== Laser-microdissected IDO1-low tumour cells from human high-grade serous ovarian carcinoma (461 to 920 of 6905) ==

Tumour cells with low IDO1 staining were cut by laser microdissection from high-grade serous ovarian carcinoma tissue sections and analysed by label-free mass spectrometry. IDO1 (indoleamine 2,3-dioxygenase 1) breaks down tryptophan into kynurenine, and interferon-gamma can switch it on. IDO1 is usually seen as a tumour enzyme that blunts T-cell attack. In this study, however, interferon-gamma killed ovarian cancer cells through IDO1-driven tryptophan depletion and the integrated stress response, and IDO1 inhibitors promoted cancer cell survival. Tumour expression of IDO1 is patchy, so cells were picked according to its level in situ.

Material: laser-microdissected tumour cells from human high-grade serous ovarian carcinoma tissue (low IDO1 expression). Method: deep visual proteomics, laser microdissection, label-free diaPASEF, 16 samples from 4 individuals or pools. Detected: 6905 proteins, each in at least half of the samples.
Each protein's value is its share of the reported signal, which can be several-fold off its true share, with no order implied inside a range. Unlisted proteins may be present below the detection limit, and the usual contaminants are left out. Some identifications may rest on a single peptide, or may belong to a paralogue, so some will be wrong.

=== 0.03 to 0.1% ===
  ABHD14B [Q96IU4]
  ACO2 [Q99798]
  ACTR3 [P61158]
  AIFM1 [O95831]
  AK4 [P27144]
  AKR1A1 [P14550]
  ALDH5A1 [P51649]
  APOA1 [P02647]
  ARPC1B [O15143]
  ASRGL1 [Q7L266]
  ATP5F1D [P30049]
  ATP5IF1 [Q9UII2]
  ATP5PD [O75947]
  BCAP31 [P51572]
  C3 [P01024]
  CAPZA2 [P47755]
  CCT2 [P78371]
  CD47 [Q08722]
  CD9 [P21926]
  CDC37 [Q16543]
  CDC42 [P60953]
  CDK1 [P06493]
  CKAP4 [Q07065]
  CLDN3 [O15551]
  CLINT1 [Q14677]
  CLU [P10909]
  CNPY2 [Q9Y2B0]
  CORO1B [Q9BR76]
  CPNE1 [Q99829]
  CTNNB1 [P35222]
  CYB5R3 [P00387]
  DDAH2 [O95865]
  DDX21 [Q9NR30]
  DHX15 [O43143]
  DPP3 [Q9NY33]
  DYNC1H1 [Q14204]
  DYNLL1 [P63167]
  ECI1 [P42126]
  EIF3K [Q9UBQ5]
  EIF4A2 [Q14240]
  EIF4B [P23588]
  EIF4G1 [Q04637]
  EIF4H [Q15056]
  EIF6 [P56537]
  ELAVL1 [Q15717]
  EPRS1 [P07814]
  ERP29 [P30040]
  ESD [P10768]
  ESYT1 [Q9BSJ8]
  ETFB [P38117]
  EZR [P15311]
  FARSB [Q9NSD9]
  FEN1 [P39748]
  FGB [P02675]
  FH [P07954]
  FKBP1A [P62942]
  FLNB [O75369]
  FOLR1 [P15328]
  FXR1 [P51114]
  GAR1 [Q9NY12]
  GTF2I [P78347]
  HLA-DPB1 [P04440]
  HLA-DQA1 [P01909]
  HNRNPAB [Q99729]
  IFITM3 [Q01628]
  IGHA1 [P01876]
  IMMT [Q16891]
  KHDRBS1 [Q07666]
  LMAN1 [P49257]
  LRRC47 [Q8N1G4]
  MAPK1 [P28482]
  MAT2B [Q9NZL9]
  MYL9 [P24844]
  NAMPT [P43490]
  NARS1 [O43776]
  NOP58 [Q9Y2X3]
  NUDT21 [O43809]
  PCBD1 [P61457]
  PDCD6 [O75340]
  PGAM1 [P18669]
  PGD [P52209]
  PKP3 [Q9Y446]
  PPP2CB/PPP2CA [P62714]
  PPP6R2 [O75170]
  PPT1 [P50897]
  PRPF19 [Q9UMS4]
  PSMA7 [O14818]
  PSMB4 [P28070]
  PSMB8 [P28062]
  QARS1 [P47897]
  RAP1B [P61224]
  RCN2 [Q14257]
  RECQL [P46063]
  RPL13A [P40429]
  RPL29 [P47914]
  RSL1D1 [O76021]
  RTN4 [Q9NQC3]
  RUVBL2 [Q9Y230]
  SEC61A1 [P61619]
  SEC61B [P60468]
  SF3B3 [Q15393]
  SH3BGRL [O75368]
  SMPDL3B [Q92485]
  SNRPA [P09012]
  SNU13 [P55769]
  SORD [Q00796]
  SPTAN1 [Q13813]
  SRP9 [P49458]
  SRRT [Q9BXP5]
  SSB [P05455]
  SSR1 [P43307]
  SYNCRIP [O60506]
  TAP1 [Q03518]
  TARS1 [P26639]
  TFAM [Q00059]
  TFRC [P02786]
  TIAL1 [Q01085]
  TMED10 [P49755]
  TMEM109 [Q9BVC6]
  TPD52L2 [O43399]
  TRA2B [P62995]
  TSPAN3 [O60637]
  TSPO [P30536]
  TUBA1A [Q71U36]
  TUBA4A [P68366]
  TUBB3 [Q13509]
  UBE2I [P63279]
  UBE2V2 [Q15819]
  UCHL1 [P09936]
  UQCRC1 [P31930]
  UQCRQ [O14949]
  USP5 [P45974]
  VPS35 [Q96QK1]
  YBX1 [P67809]
  YWHAQ [P27348]

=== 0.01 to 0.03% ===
  ABHD11 [Q8NFV4]
  ACADM [P11310]
  ACADVL [P49748]
  ACIN1 [Q9UKV3]
  ACTG2 [P63267]
  ACTN1 [P12814]
  ACTR2 [P61160]
  ADH5 [P11766]
  AHCYL1 [O43865]
  AHSA1 [O95433]
  AIMP1 [Q12904]
  AKR1B1 [P15121]
  AKR7A2 [O43488]
  ALDH6A1 [Q02252]
  ALDH7A1 [P49419]
  ALDH9A1 [P49189]
  ALYREF [Q86V81]
  ANP32B [Q92688]
  ANXA4 [P09525]
  ANXA6 [P08133]
  AP2S1 [P53680]
  APEH [P13798]
  APMAP [Q9HDC9]
  ARCN1 [P48444]
  ARHGAP1 [Q07960]
  ARPC5 [O15511]
  ATAD3A [Q9NVI7]
  ATP2A2 [P16615]
  ATP5ME [P56385]
  ATP5MF [P56134]
  ATP5MG [O75964]
  ATP6V0D1 [P61421]
  ATP6V1A [P38606]
  B2M [P61769]
  BAG6 [P46379]
  BAZ1A [Q9NRL2]
  BCAT1 [P54687]
  BCL2L2 [Q92843]
  BDH1 [Q02338]
  BOLA2 [Q9H3K6]
  BRIX1 [Q8TDN6]
  BSG [P35613]
  BST2 [Q10589]
  BUB3 [O43684]
  C11orf54 [Q9H0W9]
  C1QBP [Q07021]
  C4A [P0C0L4]
  CAD [P27708]
  CAPN2 [P17655]
  CAPNS1 [P04632]
  CAPS [Q13938]
  CARHSP1 [Q9Y2V2]
  CAT [P04040]
  CCAR2 [Q8N163]
  CCT6B [Q92526]
  CCT7 [Q99832]
  CDH1 [P12830]
  CFAP20 [Q9Y6A4]
  CFB [P00751]
  CHCHD2P9/CHCHD2 [Q5T1J5]
  CHCHD3 [Q9NX63]
  CKB [P12277]
  CLIC4 [Q9Y696]
  COPB1 [P53618]
  COX4I1 [P13073]
  COX5B [P10606]
  COX6C [P09669]
  CP [P00450]
  CPSF7 [Q8N684]
  CRABP2 [P29373]
  CRYZ [Q08257]
  CSNK2A1 [P68400]
  CTBP1 [Q13363]
  CYB5B [O43169]
  CYFIP1 [Q7L576]
  DDB1 [Q16531]
  DDX1 [Q92499]
  DDX3X [O00571]
  DDX5 [P17844]
  DDX6 [P26196]
  DEK [P35659]
  DHCR24 [Q15392]
  DKC1 [O60832]
  DLD [P09622]
  DNAJA2 [O60884]
  DNM1L [O00429]
  DNPEP [Q9ULA0]
  DSG2 [Q14126]
  DYNLRB1 [Q9NP97]
  ECH1 [Q13011]
  ECHS1 [P30084]
  EIF2S1 [P05198]
  EIF2S2 [P20042]
  EIF2S3 [P41091]
  EIF3A [Q14152]
  EIF3B [P55884]
  EIF3C [Q99613]
  EIF3D [O15371]
  EIF3E [P60228]
  EIF3H [O15372]
  EIF3L [Q9Y262]
  EMD [P50402]
  ENO2 [P09104]
  ERGIC1 [Q969X5]
  ESRP1 [Q6NXG1]
  ETF1 [P62495]
  EWSR1 [Q01844]
  FAH [P16930]
  FAM162A [Q96A26]
  FARSA [Q9Y285]
  FAU [P62861]
  FDPS [P14324]
  FLOT1 [O75955]
  FLOT2 [Q14254]
  FTH1 [P02794]
  G6PD [P11413]
  GBP1 [P32455]
  GDPGP1 [Q6ZNW5]
  GFM1 [Q96RP9]
  GFUS [Q13630]
  GLUD1 [P00367]
  GMPR [P36959]
  GNG12 [Q9UBI6]
  GNG5 [P63218]
  GOT1 [P17174]
  GPX1 [P07203]
  GSR [P00390]
  GSTK1 [Q9Y2Q3]
  GTF3C1 [Q12789]
  H1-10 [Q92522]
  HADH [Q16836]
  HADHA [P40939]
  HARS1 [P12081]
  HAS1 [Q92839]
  HDLBP [Q00341]
  HIBADH [P31937]
  HIBCH [Q6NVY1]
  HK1 [P19367]
  HLA-DPA1 [P20036]
  HLA-DQB1 [P01920]
  HMGA1 [P17096]
  HMGB2 [P26583]
  HPX [P02790]
  HSD17B4 [P51659]
  HSDL2 [Q6YN16]
  HSPA4 [P34932]
  HUWE1 [Q7Z6Z7]
  IARS1 [P41252]
  IFI16 [Q16666]
  IGLC2/IGLC3 [P0DOY2]
  IVD [P26440]
  KPNB1 [Q14974]
  LANCL1 [O43813]
  LCP1 [P13796]
  LDHAL6B [Q9BYZ2]
  LGALS9 [O00182]
  LMNB2 [Q03252]
  LRRC59 [Q96AG4]
  LSM2 [Q9Y333]
  LSM8 [O95777]
  LUC7L2 [Q9Y383]
  LYPLA1 [O75608]
  MAGOH/MAGOHB [P61326]
  MAGT1 [Q9H0U3]
  MAL2 [Q969L2]
  MAP4 [P27816]
  MAPRE1 [Q15691]
  MARS1 [P56192]
  MAT2A [P31153]
  MATR3 [P43243]
  MCM2 [P49736]
  MCM3 [P25205]
  MCM5 [P33992]
  MCM7 [P33993]
  MCTS1 [Q9ULC4]
  MLEC [Q14165]
  MOGS [Q13724]
  MRE11 [P49959]
  MSLN [Q13421]
  MTHFD1 [P11586]
  MUC1 [P15941]
  MYG1 [Q9HB07]
  MYH1/MYH2 [P12882]
  MYH10 [P35580]
  NAGK [Q9UJ70]
  NAP1L1 [P55209]
  NAP1L4 [Q99733]
  NAXE [Q8NCW5]
  NCSTN [Q92542]
  NDUFA13 [Q9P0J0]
  NDUFB4 [O95168]
  NDUFS2 [O75306]
  NDUFS3 [O75489]
  NDUFV2 [P19404]
  NIPSNAP1 [Q9BPW8]
  NIT2 [Q9NQR4]
  NNMT [P40261]
  NUDCD1 [Q96RS6]
  NUDT5 [Q9UKK9]
  NUP93 [Q8N1F7]
  NUTF2 [P61970]
  OGDH [Q02218]
  OLA1 [Q9NTK5]
  OXSR1 [O95747]
  PAFAH1B2 [P68402]
  PAICS [P22234]
  PCDHB2 [Q9Y5E7]
  PCK2 [Q16822]
  PCMT1 [P22061]
  PCNA [P12004]
  PCYOX1 [Q9UHG3]
  PDCD6IP [Q8WUM4]
  PFKP [Q01813]
  PGM1 [P36871]
  PGRMC2 [O15173]
  PPM1G [O15355]
  PRAF2 [O60831]
  PRMT1 [Q99873]
  PRPF8 [Q6P2Q9]
  PRSS33 [Q8NF86]
  PSAP [P07602]
  PSAT1 [Q9Y617]
  PSMA2 [P25787]
  PSMA6 [P60900]
  PSMB9 [P28065]
  PSMC4 [P43686]
  PSMC5 [P62195]
  PSMD11 [O00231]
  PSMD14 [O00487]
  PSMD2 [Q13200]
  PSMD6 [Q15008]
  PSME3 [P61289]
  PSPC1 [Q8WXF1]
  PUF60 [Q9UHX1]
  PYGB [P11216]
  RAB10 [P61026]
  RAB2A [P61019]
  RABL3 [Q5HYI8]
  RALA [P11233]
  RANBP1 [P43487]
  RBBP4 [Q09028]
  RBM14 [Q96PK6]
  RBM8A [Q9Y5S9]
  RNPEP [Q9H4A4]
  RPA1 [P27694]
  RPE [Q96AT9]
  RPL17 [P18621]
  RPL36 [Q9Y3U8]
  RPL5 [P46777]
  RPLP1 [P05386]
  RPS12 [P25398]
  RPS27 [P42677]
  RPS29 [P62273]
  RPS5 [P46782]
  RRBP1 [Q9P2E9]
  RTN3 [O95197]
  S100A10 [P60903]
  S100A13 [Q99584]
  S100A8 [P05109]
  S100A9 [P06702]
  SAFB [Q15424]
  SAR1A [Q9NR31]
  SCCPDH [Q8NBX0]
  SDHA [P31040]
  SEC11A [P67812]
  SEC22B [O75396]
  SERBP1 [Q8NC51]
  SERPINA3 [P01011]
  SERPINB1 [P30740]
  SERPING1 [P05155]
  SF1 [Q15637]
  SF3A1 [Q15459]
  SF3B1 [O75533]
  SH3BGRL3 [Q9H299]
  SKP1 [P63208]
  SLC25A13 [Q9UJS0]
  SLIRP [Q9GZT3]
  SNRNP200 [O75643]
  SNRPA1 [P09661]
  SNRPE [P62304]
  SPON1 [Q9HCB6]
  SPTBN1 [Q01082]
  SRI [P30626]
  SRP14 [P37108]
  SRRM2 [Q9UQ35]
  ST13 [P50502]
  STOML2 [Q9UJZ1]
  STT3B [Q8TCJ2]
  SUCLG2 [Q96I99]
  SYPL1 [Q16563]
  TACSTD2 [P09758]
  TFG [Q92734]
  TGM2 [P21980]
  THEM6 [Q8WUY1]
  TKFC [Q3LXA3]
  TLN1 [Q9Y490]
  TMED4 [Q7Z7H5]
  TMEM205 [Q6UW68]
  TMX1 [Q9H3N1]
  TPD52 [P55327]
  TPM1 [P09493]
  TPP1 [O14773]
  TST [Q16762]
  TSTD1 [Q8NFU3]
  TXNDC17 [Q9BRA2]
  TXNL1 [O43396]
  TXNRD1 [Q16881]
  U2SURP [O15042]
  UBE2D3 [P61077]
  UBQLN1 [Q9UMX0]
  UBTF [P17480]
  UFL1 [O94874]
  UGGT1 [Q9NYU2]
  UQCR10 [Q9UDW1]
  UQCRFS1 [P47985]
  VARS1 [P26640]
  VDAC1 [P21796]
  VPS26A [O75436]
  VPS4B [O75351]
  WARS1 [P23381]
  WASF2 [Q9Y6W5]
  YES1 [P07947]
  YWHAH [Q04917]
  ZNF207 [O43670]
  ZNF324/ZNF324B [O75467]